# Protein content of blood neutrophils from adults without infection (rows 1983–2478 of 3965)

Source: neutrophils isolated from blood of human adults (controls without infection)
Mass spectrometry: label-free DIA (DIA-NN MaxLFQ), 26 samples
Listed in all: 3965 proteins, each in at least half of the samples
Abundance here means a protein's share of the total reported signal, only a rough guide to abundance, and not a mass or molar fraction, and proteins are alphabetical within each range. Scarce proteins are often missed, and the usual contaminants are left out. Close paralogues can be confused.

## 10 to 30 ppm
AAK1 [Q2M2I8]
ABCD1 [P33897]
ABCF1 [Q8NE71]
ABHD16A [O95870]
ABR [Q12979]
ABRAXAS2 [Q15018]
ACO1 [P21399]
ACOT13 [Q9NPJ3]
ACTR10 [Q9NZ32]
ACYP1 [P07311]
ADAP1 [O75689]
AGAP2 [Q99490]
AGO1 [Q9UL18]
AGO2 [Q9UKV8]
AGTPBP1 [Q9UPW5]
AHCYL1/AHCYL2 [O43865]
AKAP13 [Q12802]
AKR1B1 [P15121]
ALDH3A2 [P51648]
ALDH6A1 [Q02252]
ALPL [P05186]
ANKRD13A [Q8IZ07]
ANO6 [Q4KMQ2]
AP2A2 [O94973]
APIP [Q96GX9]
ARFGEF1 [Q9Y6D6]
ARFGEF2/ARFGEF1 [Q9Y6D5]
ARFIP1 [P53367]
ARGLU1 [Q9NWB6]
ARHGAP17 [Q68EM7]
ARHGAP18 [Q8N392]
ARHGAP27 [Q6ZUM4]
ARHGEF18 [Q6ZSZ5]
ARID3A [Q99856]
ARL1 [P40616]
ARL3 [P36405]
ARPP19 [P56211]
ARRDC1 [Q8N5I2]
ATG5 [Q9H1Y0]
ATM [Q13315]
ATP11B [Q9Y2G3]
ATP2A2 [P16615]
ATP2B1/ATP2B4 [P20020]
ATP5MF [P56134]
ATP8B4 [Q8TF62]
ATXN3 [P54252]
AUP1 [Q9Y679]
BABAM2 [Q9NXR7]
BCAS2 [O75934]
BCLAF1 [Q9NYF8]
BORCS7 [Q96B45]
BORCS8 [Q96FH0]
BRCC3 [P46736]
BZW2 [Q9Y6E2]
C3 [P01024]
CAPRIN1 [Q14444]
CARS2 [Q9HA77]
CASP10 [Q92851]
CASP4 [P49662]
CASS4 [Q9NQ75]
CBLB [Q13191]
CBX5 [P45973]
CCDC93 [Q567U6]
CCNY [Q8ND76]
CD101 [Q93033]
CD2AP [Q9Y5K6]
CD33 [P20138]
CEBPD [P49716]
CHCHD3 [Q9NX63]
CHD4 [Q14839]
CHORDC1 [Q9UHD1]
CIRBP [Q14011]
CKAP5 [Q14008]
CLEC4D [Q8WXI8]
CLIP1 [P30622]
CNOT1 [A5YKK6]
COMMD1 [Q8N668]
COMMD2 [Q86X83]
COMMD5 [Q9GZQ3]
COMMD7 [Q86VX2]
COMMD8 [Q9NX08]
COPE [O14579]
COPG2 [Q9UBF2]
COPS5 [Q92905]
COPS7A [Q9UBW8]
COPS7B [Q9H9Q2]
COPS8 [Q99627]
CPQ [Q9Y646]
CPT2 [P23786]
CRACR2A [Q9BSW2]
CRYZ [Q08257]
CSF2RB [P32927]
CSNK1A1 [P48729]
CSNK2A2 [P19784]
CST3 [P01034]
CST7 [O76096]
CTNNBL1 [Q8WYA6]
CUL1 [Q13616]
CUL2 [Q13617]
CUL4A/CUL4B [Q13619]
CUTC [Q9NTM9]
CWF19L1 [Q69YN2]
CYB5R1 [Q9UHQ9]
CYBC1 [Q9BQA9]
CYLD [Q9NQC7]
DAGLB [Q8NCG7]
DARS2 [Q6PI48]
DAZAP1 [Q96EP5]
DCUN1D1 [Q96GG9]
DDAH1 [O94760]
DDAH2 [O95865]
DDX42 [Q86XP3]
DENND3 [A2RUS2]
DERL1 [Q9BUN8]
DGKZ [Q13574]
DHCR7 [Q9UBM7]
DIP2B [Q9P265]
DKC1 [O60832]
DLAT [P10515]
DNAH5 [Q8TE73]
DNAJA1 [P31689]
DOCK5 [Q9H7D0]
DOK1 [Q99704]
DOP1B [Q9Y3R5]
DRAP1 [Q14919]
DYNLT1 [P63172]
ECHS1 [P30084]
ECPAS [Q5VYK3]
EIF1AY/EIF1AX [O14602]
EIF2B1 [Q14232]
EIF3B [P55884]
EIF3D [O15371]
ENO2 [P09104]
ENO3 [P13929]
ENOPH1 [Q9UHY7]
ENY2 [Q9NPA8]
ERH [P84090]
EXOC2 [Q96KP1]
EXOC5 [O00471]
FAF2 [Q96CS3]
FAM120A [Q9NZB2]
FAM177A1 [Q8N128]
FAM98B [Q52LJ0]
FASN [P49327]
FGFR1OP2 [Q9NVK5]
FIS1 [Q9Y3D6]
FKBP8 [Q14318]
FLNB [O75369]
FRYL [O94915]
GABARAPL2 [P60520]
GABPA [Q06546]
GALK2 [Q01415]
GALM [Q96C23]
GATAD2A [Q86YP4]
GCHFR [P30047]
GCN1 [Q92616]
GDAP2 [Q9NXN4]
GGA3 [Q9NZ52]
GHDC [Q8N2G8]
GMPR2 [Q9P2T1]
GOLGA7 [Q7Z5G4]
GOLPH3 [Q9H4A6]
GP1BB [P13224]
GPCPD1 [Q9NPB8]
GPD1L [Q8N335]
GSTM2 [P28161]
GTPBP1 [O00178]
HACD4 [Q5VWC8]
HBQ1 [P09105]
HECTD3 [Q5T447]
HGSNAT [Q68CP4]
HINT2 [Q9BX68]
HINT3 [Q9NQE9]
HMGCL [P35914]
HNRNPH2 [P55795]
HOOK3 [Q86VS8]
HSPA4L [O95757]
HUWE1 [Q7Z6Z7]
IARS2 [Q9NSE4]
IFIT3 [O14879]
IFT27 [Q9BW83]
IGLC2/IGLC3 [P0DOY2]
IKBKB [O14920]
IKBKG [Q9Y6K9]
IKZF1 [Q13422]
IL1RN [P18510]
ILKAP [Q9H0C8]
INPP1 [P49441]
IQSEC1 [Q6DN90]
IRAK3 [Q9Y616]
IRAK4 [Q9NWZ3]
IRF3 [Q14653]
ITGB3 [P05106]
ITSN2 [Q9NZM3]
IVD [P26440]
IWS1 [Q96ST2]
JAK1 [P23458]
KBTBD11 [O94819]
KPNA1 [P52294]
LAT2 [Q9GZY6]
LCMT1 [Q9UIC8]
LGALS3BP [Q08380]
LGALS9 [O00182]
LGALSL [Q3ZCW2]
LHPP [Q9H008]
LILRA2 [Q8N149]
LILRB3 [O75022]
LMNA [P02545]
LONP1 [P36776]
LRPPRC [P42704]
LRRC40 [Q9H9A6]
MAGOH/MAGOHB [P61326]
MAP4 [P27816]
MAP4K4 [O95819]
MARCKSL1 [P49006]
MAST3 [O60307]
MCTP2 [Q6DN12]
MEGF9 [Q9H1U4]
MEMO1 [Q9Y316]
MFSD10 [Q14728]
MOB4 [Q9Y3A3]
MPG [P29372]
MRI1 [Q9BV20]
MROH1 [Q8NDA8]
MTDH [Q86UE4]
MX2 [P20592]
MYCBP2 [O75592]
MYDGF [Q969H8]
MYO5A [Q9Y4I1]
N4BP1 [O75113]
NAA15 [Q9BXJ9]
NAGA [P17050]
NASP [P49321]
NBAS [A2RRP1]
NCK2 [O43639]
NDRG3 [Q9UGV2]
NDUFA10 [O95299]
NDUFA13 [Q9P0J0]
NDUFA2 [O43678]
NDUFA5 [Q16718]
NDUFA8 [P51970]
NDUFA9 [Q16795]
NDUFB11 [Q9NX14]
NDUFB3 [O43676]
NDUFB4 [O95168]
NDUFB9 [Q9Y6M9]
NDUFS3 [O75489]
NDUFS5 [O43920]
NDUFV1 [P49821]
NEDD9 [Q14511]
NEK7 [Q8TDX7]
NFAM1 [Q8NET5]
NHLRC3 [Q5JS37]
NHSL2 [Q5HYW2]
NIN [Q8N4C6]
NIPBL [Q6KC79]
NIPSNAP3A [Q9UFN0]
NLRX1 [Q86UT6]
NOMO3/NOMO1/NOMO2 [P69849]
NPTN [Q9Y639]
NRF1 [Q16656]
NRM [Q8IXM6]
NT5C3A [Q9H0P0]
NUCB1 [Q02818]
NUDT16 [Q96DE0]
NUDT19 [A8MXV4]
NUP107 [P57740]
NUP155 [O75694]
NUP160 [Q12769]
NUP43 [Q8NFH3]
NUP54 [Q7Z3B4]
NUP88 [Q99567]
NUP98 [P52948]
OGDH [Q02218]
OPA1 [O60313]
OPLAH [O14841]
OSBP [P22059]
OSBPL11 [Q9BXB4]
OSBPL1A [Q9BXW6]
OSBPL9 [Q96SU4]
P2RX1 [P51575]
P2RY13 [Q9BPV8]
PAPSS1 [O43252]
PARP1 [P09874]
PARP10 [Q53GL7]
PBXIP1 [Q96AQ6]
PCYOX1L [Q8NBM8]
PDK3 [Q15120]
PDLIM1 [O00151]
PEAK3 [Q6ZS72]
PECR [Q9BY49]
PEX11B [O96011]
PFDN4 [Q9NQP4]
PFKFB4 [Q16877]
PGGT1B [P53609]
PGM2L1 [Q6PCE3]
PHKG2 [P15735]
PHPT1 [Q9NRX4]
PIGK [Q92643]
PIK3CG [P48736]
PIP4K2C [Q8TBX8]
PLCL2 [Q9UPR0]
PLD1 [Q13393]
PLEKHA2 [Q9HB19]
PLXNC1 [O60486]
PNKP [Q96T60]
PPP1R14B [Q96C90]
PPP1R9B [Q96SB3]
PPP3CB [P16298]
PREB [Q9HCU5]
PRKAG1 [P54619]
PRKD2 [Q9BZL6]
PRPF6 [O94906]
PRPSAP2 [O60256]
PRRC1 [Q96M27]
PRUNE2 [Q8WUY3]
PSD4 [Q8NDX1]
PSTPIP2 [Q9H939]
PTEN [P60484]
PTPN11 [Q06124]
PTPN18 [Q99952]
PTPN23 [Q9H3S7]
PTRHD1 [Q6GMV3]
RAB13 [P51153]
RAB3GAP2 [Q9H2M9]
RAB4A/RAB4B [P20338]
RAD50 [Q92878]
RAE1 [P78406]
RANGAP1 [P46060]
RAP2C [Q9Y3L5]
RBCK1 [Q9BYM8]
RBM3 [P98179]
RBP7 [Q96R05]
RDH11 [Q8TC12]
RDX [P35241]
RECQL [P46063]
RELA [Q04206]
RENBP [P51606]
RHEB [Q15382]
RHOF [Q9HBH0]
RHOT1 [Q8IXI2]
RHOT2 [Q8IXI1]
RIC8A [Q9NPQ8]
RIGI [O95786]
RIPK1 [Q13546]
RMDN1 [Q96DB5]
RNASEH2A [O75792]
RNF20 [Q5VTR2]
RPL13A [P40429]
RPL21 [P46778]
RPL24 [P83731]
RPL32 [P62910]
RPL35A [P18077]
RPL36 [Q9Y3U8]
RPRD1B [Q9NQG5]
RPS6KA2 [Q15349]
RRAGA [Q7L523]
RRBP1 [Q9P2E9]
SAFB [Q15424]
SAMSN1 [Q9NSI8]
SAR1B [Q9Y6B6]
SART3 [Q15020]
SBF1 [O95248]
SCRN1 [Q12765]
SDF2L1 [Q9HCN8]
SDHA [P31040]
SEC24B [O95487]
SEC62 [Q99442]
SEC63 [Q9UGP8]
SEMA4A [Q9H3S1]
SEPHS2 [Q99611]
SERPINB2 [P05120]
SERPINB6 [P35237]
SF3A2 [Q15428]
SF3B4 [Q15427]
SGTA [O43765]
SHMT1 [P34896]
SHOC2 [Q9UQ13]
SIN3A [Q96ST3]
SIRT2 [Q8IXJ6]
SLC11A1 [P49279]
SLC12A6 [Q9UHW9]
SLC17A5 [Q9NRA2]
SLC25A20 [O43772]
SLC27A2 [O14975]
SLC2A5 [P22732]
SLC39A11 [Q8N1S5]
SLC4A2 [P04920]
SLCO4C1 [Q6ZQN7]
SLFN5 [Q08AF3]
SLMAP [Q14BN4]
SLPI [P03973]
SMAP1 [Q8IYB5]
SMARCB1 [Q12824]
SMARCC2 [Q8TAQ2]
SMARCD2 [Q92925]
SMARCE1 [Q969G3]
SMC2 [O95347]
SMU1 [Q2TAY7]
SNRNP200 [O75643]
SNTB1 [Q13884]
SNX11 [Q9Y5W9]
SPAST [Q9UBP0]
SPTLC1 [O15269]
SRA1 [Q9HD15]
SRM [P19623]
SRP68 [Q9UHB9]
SRP72 [O76094]
SRSF10 [O75494]
STAG2 [Q8N3U4]
STAM2 [O75886]
STAMBP [O95630]
STK17B [O94768]
STRAP [Q9Y3F4]
STRIP1 [Q5VSL9]
STX8 [Q9UNK0]
SUCLA2 [Q9P2R7]
SURF4 [O15260]
SYNRG [Q9UMZ2]
TACC3 [Q9Y6A5]
TANGO2 [Q6ICL3]
TBC1D1 [Q86TI0]
TBC1D10B [Q4KMP7]
TBC1D13 [Q9NVG8]
TBC1D15 [Q8TC07]
TBCC [Q15814]
TBCD [Q9BTW9]
TCEA1 [P23193]
TESC [Q96BS2]
THOP1 [P52888]
TIAL1 [Q01085]
TIMM8A [O60220]
TM7SF3 [Q9NS93]
TMC6 [Q7Z403]
TMC8 [Q8IU68]
TMED4 [Q7Z7H5]
TMEM120A [Q9BXJ8]
TMPO [P42166]
TNFRSF10C [O14798]
TNPO3 [Q9Y5L0]
TOMM70 [O94826]
TP53RK [Q96S44]
TRAPPC1 [Q9Y5R8]
TRAPPC2L [Q9UL33]
TRAPPC4 [Q9Y296]
TRAPPC6B [Q86SZ2]
TRAPPC9 [Q96Q05]
TRIOBP [Q9H2D6]
TRNT1 [Q96Q11]
TRRAP [Q9Y4A5]
U2SURP [O15042]
UBAP2L [Q14157]
UBASH3B [Q8TF42]
UBE2O [Q9C0C9]
UBE2R2 [Q712K3]
UBE2Z [Q9H832]
UBQLN1 [Q9UMX0]
UBTF [P17480]
UBXN1 [Q04323]
UBXN7 [O94888]
UGDH [O60701]
UNC45A [Q9H3U1]
UQCR10 [Q9UDW1]
UQCRB [P14927]
UQCRH [P07919]
UQCRQ [O14949]
UROD [P06132]
USP3 [Q9Y6I4]
USP47 [Q96K76]
VAC14 [Q08AM6]
VAMP3 [Q15836]
VAPB [O95292]
VCPIP1 [Q96JH7]
VPS28 [Q9UK41]
VPS33B [Q9H267]
VPS35L [Q7Z3J2]
VPS36 [Q86VN1]
VPS37A [Q8NEZ2]
VPS39 [Q96JC1]
VPS51 [Q9UID3]
VTI1B [Q9UEU0]
WASHC2A/WASHC2C [Q641Q2]
WASHC4 [Q2M389]
WDFY1 [Q8IWB7]
WDR37 [Q9Y2I8]
WDR82 [Q6UXN9]
XPOT [O43592]
XRCC1 [P18887]
YBX1 [P67809]
YOD1 [Q5VVQ6]
YY2/YY1 [O15391]
ZBTB8OS [Q8IWT0]
ZMPSTE24 [O75844]
ZNF512 [Q96ME7]
ZRANB2 [O95218]
ZZEF1 [O43149]